**Proteome of gefitinib-resistant versus parental human HCC827 lung adenocarcinoma cells (rows 1–464 of 2786)**

HCC827 lung adenocarcinoma cells depend on a mutant, constitutively active EGFR and are killed by the EGFR kinase inhibitor gefitinib. The resistant derivative HCC827/GR was generated by long-term exposure to rising gefitinib concentrations and is kept in 8 µM gefitinib, while the parental line is grown without drug. Whole-cell proteomes of the two lines were compared by label-free mass spectrometry.

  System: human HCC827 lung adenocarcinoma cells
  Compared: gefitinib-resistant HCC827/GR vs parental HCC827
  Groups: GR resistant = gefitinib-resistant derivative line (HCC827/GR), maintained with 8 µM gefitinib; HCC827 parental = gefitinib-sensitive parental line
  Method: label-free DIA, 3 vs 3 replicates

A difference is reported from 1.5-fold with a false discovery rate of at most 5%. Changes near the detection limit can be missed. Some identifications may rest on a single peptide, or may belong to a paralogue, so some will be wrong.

Of 7917 proteins compared, 1428 were higher and 1358 lower in “GR resistant” than in “HCC827 parental”.

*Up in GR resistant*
Gene,Protein name,Fold,Replicates agreeing,q
AKR1C2,Aldo-keto reductase family 1 member C2,190x,3/3,4e-05
ALDH1A1,Aldehyde dehydrogenase 1A1,190x,3/3,2e-05
TFPI2,Tissue factor pathway inhibitor 2,180x,3/3,9e-05
AKR1C3,Aldo-keto reductase family 1 member C3,45x,3/3,1e-05
LRP1,Prolow-density lipoprotein receptor-related protein 1,44x,3/3,0.0001
NNMT,Nicotinamide N-methyltransferase,42x,3/3,2e-05
FSTL1,Follistatin-related protein 1,42x,3/3,0.0005
CPNE7,Copine-7,39x,3/3,0.02
GGT1,Glutathione hydrolase 1 proenzyme,23x,3/3,4e-05
PLEKHA2,Pleckstrin homology domain-containing family A member 2,22x,3/3,0.0009
KATNAL1,Katanin p60 ATPase-containing subunit A-like 1,20x,3/3,0.0001
PALS2,Protein PALS2,20x,3/3,0.0003
TNPO2,Transportin-2,19x,3/3,0.0002
AKR1B1,Aldo-keto reductase family 1 member B1,17x,3/3,4e-05
PGAP6,Post-GPI attachment to proteins factor 6,17x,3/3,0.001
AGA,N(4)-(beta-N-acetylglucosaminyl)-L-asparaginase,17x,3/3,0.04
FLNC,Filamin-C,16x,3/3,1e-05
HMOX1,Heme oxygenase 1,14x,3/3,2e-05
AMACR,Alpha-methylacyl-CoA racemase,14x,3/3,5e-05
SLC25A20,Mitochondrial carnitine/acylcarnitine carrier protein,13x,3/3,0.008
TUBA1A,Tubulin alpha-1A chain,12x,3/3,0.0003
CNTNAP1,Contactin-associated protein 1,12x,3/3,6e-05
ADARB1,Double-stranded RNA-specific editase 1,11x,3/3,0.0005
FN3K,Fructosamine-3-kinase,10x,3/3,0.02
SOD2,"Superoxide dismutase [Mn], mitochondrial",10x,3/3,0.005
RHOT1,Mitochondrial Rho GTPase 1,10x,3/3,5e-05
ANXA4,Annexin A4,10x,3/3,0.0004
AKR1B10,Aldo-keto reductase family 1 member B10,9.9x,3/3,5e-05
P3H2,Prolyl 3-hydroxylase 2,9.4x,3/3,0.0001
CLIP2,CAP-Gly domain-containing linker protein 2,9.2x,3/3,0.002
BPGM,Bisphosphoglycerate mutase,9.2x,3/3,3e-05
ENO2,Gamma-enolase,9.1x,3/3,4e-05
CRIM1,Cysteine-rich motor neuron 1 protein,9.1x,3/3,0.03
VIM,Vimentin,9x,3/3,2e-05
SEPTIN6,Septin-6,8.7x,3/3,5e-05
MROH1,Maestro heat-like repeat-containing protein family member 1,8.5x,3/3,0.05
GLIPR2,Golgi-associated plant pathogenesis-related protein 1,8.3x,3/3,0.0004
WWC2,Protein WWC2,8.2x,3/3,0.01
ACTR3B,Actin-related protein 3B,8.1x,3/3,0.008
BLVRA,Biliverdin reductase A,8.1x,3/3,3e-05
STOM,Stomatin,8x,3/3,2e-05
LASP1,LIM and SH3 domain protein 1,7.8x,3/3,0.0007
HAVCR1,Hepatitis A virus cellular receptor 1,7.5x,3/3,0.0003
ACSS1,"Acetyl-coenzyme A synthetase 2-like, mitochondrial",7.4x,3/3,0.001
DAPK1,Death-associated protein kinase 1,7.3x,3/3,0.002
PDZK1IP1,PDZK1-interacting protein 1,7x,3/3,3e-05
MAP1B,Microtubule-associated protein 1B,7x,3/3,8e-05
DPYSL3,Dihydropyrimidinase-related protein 3,6.8x,3/3,3e-05
ARL8A,ADP-ribosylation factor-like protein 8A,6.7x,3/3,0.0001
ARMC8,Armadillo repeat-containing protein 8,6.6x,3/3,0.0002
WDR91,WD repeat-containing protein 91,6.6x,3/3,0.002
ITM2B,Integral membrane protein 2B,6.5x,3/3,0.03
OGDHL,"2-oxoglutarate dehydrogenase-like, mitochondrial",6.5x,3/3,0.001
CAP2,Adenylyl cyclase-associated protein 2,6.4x,3/3,5e-05
RNASET2,Ribonuclease T2,6.4x,3/3,5e-05
OSTM1,Osteopetrosis-associated transmembrane protein 1,6.2x,3/3,0.0004
WLS,Protein wntless homolog,6.2x,3/3,0.001
NIT2,Omega-amidase NIT2,6.2x,3/3,0.02
ASRGL1,Isoaspartyl peptidase/L-asparaginase,6.1x,3/3,0.0003
RETREG2,Reticulophagy regulator 2,6x,3/3,0.04
BID,BH3-interacting domain death agonist,6x,3/3,0.0001
ACACA,Acetyl-CoA carboxylase 1,6x,3/3,0.0009
SLC22A5,Organic cation/carnitine transporter 2,5.9x,3/3,0.006
SLC49A4,Solute carrier family 49 member 4,5.8x,3/3,0.001
BDH2,Dehydrogenase/reductase SDR family member 6,5.8x,3/3,0.0001
SLC15A4,Solute carrier family 15 member 4,5.7x,3/3,4e-05
HNF1B,Hepatocyte nuclear factor 1-beta,5.7x,3/3,6e-05
CRYL1,Lambda-crystallin homolog,5.6x,3/3,0.0002
IDE,Insulin-degrading enzyme,5.6x,3/3,0.03
CTSD,Cathepsin D,5.6x,3/3,4e-05
LACTB2,Endoribonuclease LACTB2,5.6x,3/3,5e-05
TMT1A,Thiol S-methyltransferase TMT1A,5.5x,3/3,0.02
DBN1,Drebrin,5.5x,3/3,4e-05
CAT,Catalase,5.5x,3/3,3e-05
STX2,Syntaxin-2,5.4x,3/3,0.0007
UBE3B,Ubiquitin-protein ligase E3B,5.4x,3/3,0.003
GNAI1,Guanine nucleotide-binding protein G(i) subunit alpha-1,5.4x,3/3,0.0008
PLEKHB2,Pleckstrin homology domain-containing family B member 2,5.3x,3/3,0.005
CASP1,Caspase-1,5.3x,3/3,8e-05
CISD3,"CDGSH iron-sulfur domain-containing protein 3, mitochondrial",5.2x,3/3,0.0003
BICC1,Protein bicaudal C homolog 1,5.2x,3/3,0.002
GET3,ATPase GET3,5.2x,3/3,0.0001
DECR1,"2,4-dienoyl-CoA reductase [(3E)-enoyl-CoA-producing], mitochondrial",5.2x,3/3,0.0001
HOOK3,Protein Hook homolog 3,5.2x,3/3,0.04
SLC39A6,Zinc transporter ZIP6,5.1x,3/3,0.005
NOCT,Nocturnin,5.1x,3/3,4e-05
GALNS,N-acetylgalactosamine-6-sulfatase,5.1x,3/3,0.01
PTS,6-pyruvoyl tetrahydrobiopterin synthase,5.1x,3/3,0.002
ACSF2,"Medium-chain acyl-CoA ligase ACSF2, mitochondrial",5.1x,3/3,0.007
PODXL,Podocalyxin,5x,3/3,0.0001
EHD2,EH domain-containing protein 2,5x,3/3,0.0001
THBS1,Thrombospondin-1,5x,3/3,0.003
TUBB2A,Tubulin beta-2A chain,5x,3/3,0.0006
MGST3,"Glutathione S-transferase 3, mitochondrial",5x,3/3,6e-05
CCDC50,Coiled-coil domain-containing protein 50,5x,3/3,0.0002
RAB6B,Ras-related protein Rab-6B,4.9x,3/3,0.001
LPCAT3,Lysophospholipid acyltransferase 5,4.9x,3/3,0.01
SLC35F6,Solute carrier family 35 member F6,4.9x,3/3,0.002
PLD1,Phospholipase D1,4.8x,3/3,0.001
COL4A1,Collagen alpha-1(IV) chain,4.8x,3/3,0.0006
DNM1,Dynamin-1,4.8x,3/3,6e-05
PLCD3,"1-phosphatidylinositol 4,5-bisphosphate phosphodiesterase delta-3",4.7x,3/3,0.0002
WWP1,NEDD4-like E3 ubiquitin-protein ligase WWP1,4.7x,3/3,0.0001
CAMK1,Calcium/calmodulin-dependent protein kinase type 1,4.7x,3/3,0.0004
PIP4K2B,Phosphatidylinositol 5-phosphate 4-kinase type-2 beta,4.7x,3/3,0.0002
BCAT1,"Branched-chain-amino-acid aminotransferase, cytosolic",4.6x,3/3,7e-05
NAPEPLD,N-acyl-phosphatidylethanolamine-hydrolyzing phospholipase D,4.6x,3/3,0.002
MCAM,Cell surface glycoprotein MUC18,4.6x,3/3,0.0003
GYS1,"Glycogen [starch] synthase, muscle",4.6x,3/3,0.0007
LACTB,"Serine beta-lactamase-like protein LACTB, mitochondrial",4.6x,3/3,5e-05
CAV2,Caveolin-2,4.6x,3/3,0.04
C3,Complement C3,4.5x,3/3,0.01
TRAM1,Translocating chain-associated membrane protein 1,4.5x,3/3,5e-05
FLOT2,Flotillin-2,4.5x,3/3,0.0005
SLC6A6,Sodium- and chloride-dependent taurine transporter,4.5x,3/3,0.0001
MAP4K2,Mitogen-activated protein kinase kinase kinase kinase 2,4.5x,3/3,0.01

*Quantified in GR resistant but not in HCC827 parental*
Gene,Name,Replicates detected
UGT1A6,UDP-glucuronosyltransferase 1A6,3/3
DOCK8,Dedicator of cytokinesis protein 8,3/3
MAOA,Amine oxidase [flavin-containing] A,3/3
ABCB1,ATP-dependent translocase ABCB1,3/3
AASS,"Alpha-aminoadipic semialdehyde synthase, mitochondrial",3/3
ANXA6,Annexin A6,3/3
ANPEP,Aminopeptidase N,3/3
ARHGAP23,Rho GTPase-activating protein 23,3/3
ACY3,N-acyl-aromatic-L-amino acid amidohydrolase (carboxylate-forming),3/3
DAB2,Disabled homolog 2,3/3
EPDR1,Mammalian ependymin-related protein 1,3/3
PDZK1,Na(+)/H(+) exchange regulatory cofactor NHE-RF3,3/3
SAT2,Thialysine N-epsilon-acetyltransferase,3/3
UGT1A9,UDP-glucuronosyltransferase 1A9,3/3
TLN2,Talin-2,3/3
DTX3,Probable E3 ubiquitin-protein ligase DTX3,3/3
ACE2,Angiotensin-converting enzyme 2,3/3
TENM3,Teneurin-3,3/3
ADGRL2,Adhesion G protein-coupled receptor L2,3/3
TTC7B,Tetratricopeptide repeat protein 7B,3/3
VCAM1,Vascular cell adhesion protein 1,3/3
UGT1A7,UDP-glucuronosyltransferase 1A7,3/3
AKAP12,A-kinase anchor protein 12,3/3
RAVER2,Ribonucleoprotein PTB-binding 2,3/3
PLCG2,"1-phosphatidylinositol 4,5-bisphosphate phosphodiesterase gamma-2",3/3
GLDC,"Glycine dehydrogenase (decarboxylating), mitochondrial",3/3
KBTBD11,Kelch repeat and BTB domain-containing protein 11,3/3
KLHDC7A,Kelch domain-containing protein 7A,3/3
GSTA1,Glutathione S-transferase A1,3/3
CRP,C-reactive protein,3/3
CA2,Carbonic anhydrase 2,3/3
PTPRD,Receptor-type tyrosine-protein phosphatase delta,3/3
PLCB1,"1-phosphatidylinositol 4,5-bisphosphate phosphodiesterase beta-1",3/3
ABCA3,Phospholipid-transporting ATPase ABCA3,3/3
AKR1C1,Aldo-keto reductase family 1 member C1,3/3
SERPINE2,Glia-derived nexin,3/3
HOGA1,"4-hydroxy-2-oxoglutarate aldolase, mitochondrial",3/3
RBL2,Retinoblastoma-like protein 2,3/3
DUSP14,Dual specificity protein phosphatase 14,3/3
GPRC5B,G-protein coupled receptor family C group 5 member B,3/3
ABLIM2,Actin-binding LIM protein 2,3/3
ITGB8,Integrin beta-8,3/3
RNF128,E3 ubiquitin-protein ligase RNF128,3/3
LGALS2,Galectin-2,3/3
CRYAB,Alpha-crystallin B chain,3/3
APH1B,Gamma-secretase subunit APH-1B,3/3
AQP11,Aquaporin-11,3/3
HSPA12A,Heat shock 70 kDa protein 12A,3/3
SEC14L4,SEC14-like protein 4,3/3
PRMT2,Protein arginine N-methyltransferase 2,3/3
CARD16,Caspase recruitment domain-containing protein 16,3/3
MAOB,Amine oxidase [flavin-containing] B,3/3
TMCO3,Transmembrane and coiled-coil domain-containing protein 3,3/3
NBEA,Neurobeachin,3/3
TPK1,Thiamine pyrophosphokinase 1,3/3
FXYD2,Sodium/potassium-transporting ATPase subunit gamma,3/3
NR1H4,Bile acid receptor,3/3
SIRPA,Tyrosine-protein phosphatase non-receptor type substrate 1,3/3
IL13RA2,Interleukin-13 receptor subunit alpha-2,3/3
ANKRD44,Serine/threonine-protein phosphatase 6 regulatory ankyrin repeat subunit B,3/3
IGFBP7,Insulin-like growth factor-binding protein 7,3/3
APBA1,Amyloid-beta A4 precursor protein-binding family A member 1,3/3
CACHD1,VWFA and cache domain-containing protein 1,3/3
ACSM2B,"Acyl-coenzyme A synthetase ACSM2B, mitochondrial",3/3
CCDC9B,Coiled-coil domain-containing protein 9B,3/3
CA5B,"Carbonic anhydrase 5B, mitochondrial",3/3
IFT43,Intraflagellar transport protein 43 homolog,3/3
SPTLC3,Serine palmitoyltransferase 3,3/3
MATN2,Matrilin-2,3/3
CLDN2,Claudin-2,3/3
ENPP1,Ectonucleotide pyrophosphatase/phosphodiesterase family member 1,3/3
ANKRD39,Ankyrin repeat domain-containing protein 39,3/3
SARDH,"Sarcosine dehydrogenase, mitochondrial",3/3
ITPR1,"Inositol 1,4,5-trisphosphate-gated calcium channel ITPR1",3/3
PPP1R3B,Protein phosphatase 1 regulatory subunit 3B,3/3
RFTN1,Raftlin,3/3
PHC1,Polyhomeotic-like protein 1,3/3
AXL,Tyrosine-protein kinase receptor UFO,3/3
FHIT,Bis(5'-adenosyl)-triphosphatase,3/3
PBLD,Phenazine biosynthesis-like domain-containing protein,3/3
PDE8A,"High affinity cAMP-specific and IBMX-insensitive 3',5'-cyclic phosphodiesterase 8A",3/3
CYP27B1,"25-hydroxyvitamin D-1 alpha hydroxylase, mitochondrial",3/3
PLXNB1,Plexin-B1,3/3
OLFML2A,Olfactomedin-like protein 2A,3/3
PCBP4,Poly(rC)-binding protein 4,3/3
CLTRN,Collectrin,3/3
ANXA13,Annexin A13,3/3
MAPT,Microtubule-associated protein tau,3/3
NEO1,Neogenin,3/3
CFAP410,Cilia- and flagella-associated protein 410,3/3
NID1,Nidogen-1,3/3
SLC2A10,"Solute carrier family 2, facilitated glucose transporter member 10",3/3
TSPAN10,Tetraspanin-10,3/3
EIF4E3,Eukaryotic translation initiation factor 4E type 3,3/3
SLC23A1,Solute carrier family 23 member 1,3/3
NDRG2,Protein NDRG2,3/3
SNX10,Sorting nexin-10,3/3
SULT1C2,Sulfotransferase 1C2,3/3
LPXN,Leupaxin,3/3
KAZN,Kazrin,3/3
SLC3A1,Amino acid transporter heavy chain SLC3A1,3/3
PALMD,Palmdelphin,3/3
SYNM,Synemin,3/3
TRIM36,E3 ubiquitin-protein ligase TRIM36,3/3
SPNS2,Sphingosine-1-phosphate transporter SPNS2,3/3
AP3S2,AP-3 complex subunit sigma-2,3/3
GATA6,Transcription factor GATA-6,3/3
TLR3,Toll-like receptor 3,3/3
EMX1,Homeobox protein EMX1,3/3
NEK3,Serine/threonine-protein kinase Nek3,3/3
S100A3,Protein S100-A3,3/3
SDK1,Protein sidekick-1,3/3
SLC2A6,"Solute carrier family 2, facilitated glucose transporter member 6",3/3
SLC39A8,Metal cation symporter ZIP8,3/3
PLXNB3,Plexin-B3,3/3
SCN9A,Sodium channel protein type 9 subunit alpha,3/3

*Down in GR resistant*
Gene,Protein,Fold,Replicates agreeing,q
DDB2,DNA damage-binding protein 2,440x,3/3,0.006
RAD9A,Cell cycle checkpoint control protein RAD9A,300x,3/3,0.005
TJP3,Tight junction protein ZO-3,220x,3/3,9e-05
NDC80,Kinetochore protein NDC80 homolog,130x,3/3,0.001
MUC16,Mucin-16,42x,2/2,0.0004
IFIT2,Interferon-induced protein with tetratricopeptide repeats 2,40x,2/2,8e-05
PAPLN,Papilin,38x,3/3,0.03
DNMT3A,DNA (cytosine-5)-methyltransferase 3A,30x,3/3,0.01
AURKA,Aurora kinase A,30x,3/3,0.002
EDRF1,Erythroid differentiation-related factor 1,26x,2/2,0.0001
KLHL20,Kelch-like protein 20,21x,3/3,0.03
RIN3,Ras and Rab interactor 3,21x,2/2,0.0006
NSD2,Histone-lysine N-methyltransferase NSD2,20x,3/3,0.02
KIF4A,Chromosome-associated kinesin KIF4A,19x,3/3,0.0006
LRATD2,Protein LRATD2,19x,2/2,0.0006
PPAT,Amidophosphoribosyltransferase,18x,3/3,0.007
DDX60L,Probable ATP-dependent RNA helicase DDX60-like,18x,3/3,0.03
NAV1,Neuron navigator 1,17x,3/3,0.003
LRRC42,Leucine-rich repeat-containing protein 42,17x,3/3,0.003
IFIH1,Interferon-induced helicase C domain-containing protein 1,16x,3/3,0.0008
CBS,Cystathionine beta-synthase,15x,3/3,0.004
XPO6,Exportin-6,14x,3/3,0.0001
GLE1,mRNA export factor GLE1,14x,3/3,0.004
CASK,Peripheral plasma membrane protein CASK,13x,3/3,0.04
SFXN4,Sideroflexin-4,13x,3/3,6e-05
LIG1,DNA ligase 1,13x,3/3,0.0002
ESRP1,Epithelial splicing regulatory protein 1,13x,3/3,0.0001
CDCP1,CUB domain-containing protein 1,12x,3/3,0.0004
TMEM237,Transmembrane protein 237,12x,3/3,0.0002
CRYBG1,Beta/gamma crystallin domain-containing protein 1,12x,3/3,0.0004
TACSTD2,Tumor-associated calcium signal transducer 2,12x,3/3,5e-05
PHLDA2,Pleckstrin homology-like domain family A member 2,12x,2/2,0.0001
INCENP,Inner centromere protein,12x,2/2,0.0008
KAT2A,Histone acetyltransferase KAT2A,11x,3/3,0.03
TGFB2,Transforming growth factor beta-2 proprotein,11x,3/3,0.006
PRODH,"Proline dehydrogenase 1, mitochondrial",11x,3/3,0.0001
CHP1,Calcineurin B homologous protein 1,10x,3/3,0.003
RACGAP1,Rac GTPase-activating protein 1,10x,3/3,0.0003
POLR3B,DNA-directed RNA polymerase III subunit RPC2,9.8x,3/3,0.0002
SMPD2,Sphingomyelin phosphodiesterase 2,9.7x,3/3,0.01
CRABP2,Cellular retinoic acid-binding protein 2,9.7x,3/3,0.02
PIGR,Polymeric immunoglobulin receptor,9.4x,2/2,0.02
CDA,Cytidine deaminase,9.3x,3/3,0.02
NT5E,5'-nucleotidase,9.2x,3/3,4e-05
CKS2,Cyclin-dependent kinases regulatory subunit 2,8.5x,2/2,0.03
LCP1,Plastin-2,8.2x,3/3,0.0002
ORC1,Origin recognition complex subunit 1,7.9x,3/3,0.007
ZNF544,Zinc finger protein 544,7.5x,3/3,0.04
TSR3,18S rRNA aminocarboxypropyltransferase,7.4x,3/3,0.03
MAP7,Ensconsin,7.4x,3/3,0.0009
TPX2,Targeting protein for Xklp2,7.4x,3/3,9e-05
CCNB1,G2/mitotic-specific cyclin-B1,7.3x,3/3,0.001
DNAAF2,Protein kintoun,7.1x,3/3,0.01
ANXA8,Annexin A8,7.1x,2/2,0.0002
TOP2A,DNA topoisomerase 2-alpha,7.1x,3/3,2e-05
SEC61G,Protein transport protein Sec61 subunit gamma,7x,3/3,0.01
NAPSA,Napsin-A,7x,3/3,0.0003
UHRF1,E3 ubiquitin-protein ligase UHRF1,7x,3/3,6e-05
SIGIRR,Single Ig IL-1-related receptor,6.8x,2/2,0.002
LANCL2,LanC-like protein 2,6.8x,3/3,0.0002
SUN2,SUN domain-containing protein 2,6.8x,3/3,0.007
ITGA2,Integrin alpha-2,6.7x,3/3,8e-05
CHD7,Chromodomain-helicase-DNA-binding protein 7,6.7x,3/3,0.04
IFI44,Interferon-induced protein 44,6.6x,3/3,0.003
MAL2,Protein MAL2,6.6x,3/3,0.001
EPCAM,Epithelial cell adhesion molecule,6.4x,3/3,8e-05
MCM6,DNA replication licensing factor MCM6,6.3x,3/3,0.005
NSMCE1,Non-structural maintenance of chromosomes element 1 homolog,6.2x,3/3,0.001
TK1,"Thymidine kinase, cytosolic",6.2x,3/3,0.0001
TPBG,Trophoblast glycoprotein,5.8x,3/3,0.0001
SFN,14-3-3 protein sigma,5.8x,3/3,0.0002
UBE2S,Ubiquitin-conjugating enzyme E2 S,5.7x,3/3,9e-05
KCNK1,Potassium channel subfamily K member 1,5.7x,2/2,0.0008
S100A4,Protein S100-A4,5.6x,2/2,0.006
DHFR,Dihydrofolate reductase,5.6x,3/3,0.0005
TACC3,Transforming acidic coiled-coil-containing protein 3,5.6x,3/3,0.01
CKS1B,Cyclin-dependent kinases regulatory subunit 1,5.6x,3/3,0.0003
NT5DC3,5'-nucleotidase domain-containing protein 3,5.6x,3/3,0.04
ETS1,Protein C-ets-1,5.6x,2/2,0.03
TBC1D10A,TBC1 domain family member 10A,5.5x,3/3,0.04
KAT8,Histone acetyltransferase KAT8,5.5x,3/3,0.04
WDHD1,WD repeat and HMG-box DNA-binding protein 1,5.4x,3/3,4e-05
PRIM2,DNA primase large subunit,5.4x,2/2,0.001
SH3KBP1,SH3 domain-containing kinase-binding protein 1,5.2x,3/3,0.0003
DLGAP5,Disks large-associated protein 5,5.2x,3/3,5e-05
KIFC1,Kinesin-like protein KIFC1,5.2x,3/3,0.0004
CORO1A,Coronin-1A,5.1x,3/3,0.02
UBE2C,Ubiquitin-conjugating enzyme E2 C,5.1x,3/3,0.0005
SH3BP1,SH3 domain-binding protein 1,5x,2/2,0.0001
ITGB6,Integrin beta-6,5x,2/2,0.002
MKI67,Proliferation marker protein Ki-67,4.9x,3/3,2e-05
SAYSD1,SAYSvFN domain-containing protein 1,4.9x,3/3,0.0004
PKP3,Plakophilin-3,4.9x,3/3,5e-05
FAM83H,Protein FAM83H,4.8x,3/3,0.001
CHAF1B,Chromatin assembly factor 1 subunit B,4.7x,3/3,0.0008
KIF2C,Kinesin-like protein KIF2C,4.7x,3/3,4e-05
IMPDH2,Inosine-5'-monophosphate dehydrogenase 2,4.7x,3/3,0.001
CDC20,Cell division cycle protein 20 homolog,4.6x,3/3,0.0006
MARVELD2,MARVEL domain-containing protein 2,4.6x,3/3,0.0004
CDCA3,Cell division cycle-associated protein 3,4.6x,2/2,0.002
CKAP2,Cytoskeleton-associated protein 2,4.5x,2/2,0.001
PCNA,Proliferating cell nuclear antigen,4.4x,3/3,6e-05
RPS19BP1,Active regulator of SIRT1,4.4x,3/3,0.0002
IFITM3,Interferon-induced transmembrane protein 3,4.4x,3/3,0.001
FDFT1,Squalene synthase,4.4x,3/3,9e-05
ZC3H8,Zinc finger CCCH domain-containing protein 8,4.3x,3/3,0.02
PGM2L1,"Glucose 1,6-bisphosphate synthase",4.3x,3/3,5e-05
UPP1,Uridine phosphorylase 1,4.3x,3/3,3e-05
DHCR24,Delta(24)-sterol reductase,4.3x,3/3,0.0001
AURKB,Aurora kinase B,4.3x,2/2,0.0003
PDS5B,Sister chromatid cohesion protein PDS5 homolog B,4.2x,3/3,0.001
AGR2,Anterior gradient protein 2 homolog,4.2x,3/3,0.001
HPDL,4-hydroxyphenylpyruvate dioxygenase-like protein,4.2x,3/3,0.0005
ANLN,Anillin,4.2x,3/3,5e-05
HELLS,Lymphoid-specific helicase,4.2x,2/2,0.0004
MISP,Mitotic interactor and substrate of PLK1,4.1x,3/3,0.0004

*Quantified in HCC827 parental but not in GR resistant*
Gene,Name,Replicates detected
ANKRD13C,Ankyrin repeat domain-containing protein 13C,3/3
CENPF,Centromere protein F,3/3
TRPC6,Short transient receptor potential channel 6,3/3
LAMC2,Laminin subunit gamma-2,3/3
CCND1,G1/S-specific cyclin-D1,3/3
MIS12,Protein MIS12 homolog,3/3
ALDH1L2,Mitochondrial 10-formyltetrahydrofolate dehydrogenase,3/3
S100P,Protein S100-P,3/3
SCEL,Sciellin,3/3
PSRC1,Proline/serine-rich coiled-coil protein 1,3/3
CCNA2,Cyclin-A2,3/3
PIK3R3,Phosphatidylinositol 3-kinase regulatory subunit gamma,3/3
ATP8B1,Phospholipid-transporting ATPase IC,3/3
SASH1,SAM and SH3 domain-containing protein 1,3/3
TMCC3,Transmembrane and coiled-coil domain protein 3,3/3
JPH1,Junctophilin-1,3/3
LIN54,Protein lin-54 homolog,3/3
EXPH5,Exophilin-5,3/3
MYO1D,Unconventional myosin-Id,3/3
MYH14,Myosin-14,3/3
PASK,PAS domain-containing serine/threonine-protein kinase,3/3
CDCA5,Sororin,3/3
MUC5B,Mucin-5B,3/3
EPS8L1,Epidermal growth factor receptor kinase substrate 8-like protein 1,3/3
RAD51AP1,RAD51-associated protein 1,3/3
EXO1,Exonuclease 1,3/3
BUB1B,Mitotic checkpoint serine/threonine-protein kinase BUB1 beta,3/3
KIF22,Kinesin-like protein KIF22,3/3
BUB1,Mitotic checkpoint serine/threonine-protein kinase BUB1,3/3
CXCL1,Growth-regulated alpha protein,3/3
FIGNL1,Fidgetin-like protein 1,3/3
HJURP,Holliday junction recognition protein,3/3
FAM83B,Protein FAM83B,3/3
ATAD2,ATPase family AAA domain-containing protein 2,3/3
BIRC5,Baculoviral IAP repeat-containing protein 5,3/3
KIF20B,Kinesin-like protein KIF20B,3/3
MYO5C,Unconventional myosin-Vc,3/3
SERPINA3,Alpha-1-antichymotrypsin,3/3
NRK,Nik-related protein kinase,3/3
TNC,Tenascin,3/3
XDH,Xanthine dehydrogenase/oxidase,3/3
TRIM55,Tripartite motif-containing protein 55,3/3
POLE2,DNA polymerase epsilon subunit 2,3/3
PMAIP1,Phorbol-12-myristate-13-acetate-induced protein 1,3/3
ADGRF1,Adhesion G-protein coupled receptor F1,3/3
RAD18,E3 ubiquitin-protein ligase RAD18,3/3
AFAP1L2,Actin filament-associated protein 1-like 2,3/3
DHRS2,"Dehydrogenase/reductase SDR family member 2, mitochondrial",3/3
STK35,Serine/threonine-protein kinase 35,3/3
ASF1B,Histone chaperone ASF1B,3/3
E2F8,Transcription factor E2F8,3/3
CES1,Liver carboxylesterase 1,3/3
ADGRG2,Adhesion G-protein coupled receptor G2,3/3
WDR76,WD repeat-containing protein 76,3/3
AMOT,Angiomotin,3/3
TSPAN1,Tetraspanin-1,3/3
PIGW,Glucosaminyl-phosphatidylinositol-acyltransferase PIGW,3/3
CENPO,Centromere protein O,3/3
FEM1C,Protein fem-1 homolog C,3/3
ASPM,Abnormal spindle-like microcephaly-associated protein,3/3
EEF1AKMT2,EEF1A lysine methyltransferase 2,3/3
SERPINB5,Serpin B5,3/3
SUV39H1,Histone-lysine N-methyltransferase SUV39H1,3/3
PKMYT1,Membrane-associated tyrosine- and threonine-specific cdc2-inhibitory kinase,3/3
CYP1A1,Cytochrome P450 1A1,3/3
CKMT1A,"Creatine kinase U-type, mitochondrial",3/3
RECQL4,ATP-dependent DNA helicase Q4,3/3
DTL,Denticleless protein homolog,3/3
NAP1L5,Nucleosome assembly protein 1-like 5,3/3
SCNN1A,Epithelial sodium channel subunit alpha,3/3
SLC6A14,Sodium- and chloride-dependent neutral and basic amino acid transporter B(0+),3/3
NADK,NAD kinase,3/3
SULT2B1,Sulfotransferase 2B1,3/3
ANKRD22,Ankyrin repeat domain-containing protein 22,3/3
RAD51,DNA repair protein RAD51 homolog 1,3/3
VIL1,Villin-1,3/3
NKX2-1,Homeobox protein Nkx-2.1,3/3
GPBP1L1,Vasculin-like protein 1,3/3
PSMC3IP,Homologous-pairing protein 2 homolog,3/3
HLA-DRB1,"HLA class II histocompatibility antigen, DRB1 beta chain",3/3
ALPP,"Alkaline phosphatase, placental type",3/3
COL17A1,Collagen alpha-1(XVII) chain,3/3
FAM111B,Serine protease FAM111B,3/3
ABTB2,Ankyrin repeat and BTB/POZ domain-containing protein 2,3/3
LY6D,Lymphocyte antigen 6D,3/3
DAPP1,Dual adapter for phosphotyrosine and 3-phosphotyrosine and 3-phosphoinositide,3/3
GALNT5,Polypeptide N-acetylgalactosaminyltransferase 5,3/3
BRCA1,Breast cancer type 1 susceptibility protein,3/3
SYNE3,Nesprin-3,3/3
IVL,Involucrin,3/3
GRHL2,Grainyhead-like protein 2 homolog,3/3
SIVA1,Apoptosis regulatory protein Siva,3/3
ST14,Suppressor of tumorigenicity 14 protein,3/3
FBRSL1,Fibrosin-1-like protein,3/3
PLAUR,Urokinase plasminogen activator surface receptor,3/3
ARHGEF26,Rho guanine nucleotide exchange factor 26,3/3
NRIP1,Nuclear receptor-interacting protein 1,3/3
SLC6A9,Sodium- and chloride-dependent glycine transporter 1,3/3
MIS18BP1,Mis18-binding protein 1,3/3
SHROOM2,Protein Shroom2,3/3
NCAPH2,Condensin-2 complex subunit H2,3/3
SGO2,Shugoshin 2,3/3
SKA1,SKA complex subunit 1,3/3
DSC2,Desmocollin-2,3/3
ORC6,Origin recognition complex subunit 6,3/3
CIB1,Calcium and integrin-binding protein 1,3/3
ADAT2,tRNA-specific adenosine deaminase 2,3/3
SYTL1,Synaptotagmin-like protein 1,3/3
CDC45,Cell division control protein 45 homolog,3/3
RTL1,Retrotransposon-like protein 1,3/3
SKA3,Spindle and kinetochore-associated protein 3,3/3
KIF18A,Kinesin-like protein KIF18A,3/3
SIX4,Homeobox protein SIX4,3/3
POC5,Centrosomal protein POC5,3/3
PLEK2,Pleckstrin-2,3/3
TIAM1,Rho guanine nucleotide exchange factor TIAM1,3/3

Resistant cells carry much more of several detoxifying and drug-metabolising enzymes, including AKR1C2, AKR1C3, AKR1B10, ALDH1A1, NNMT and HMOX1, and the efflux pump ABCB1 was detected only in them; the carnitine/acylcarnitine carrier SLC25A20 is also higher, in line with increased fatty acid oxidation. Mitotic and replication proteins (AURKA, NDC80, KIF4A, LIG1) are lower and cyclins A2 and D1 were not detected in resistant cells; several epithelial proteins such as ESRP1, TJP3 and CDCP1 are also lower. Because only the resistant cells were cultured in gefitinib, these differences mix acute drug effects with stable resistance, and the resistant line is a single derived population that may also carry unrelated drift.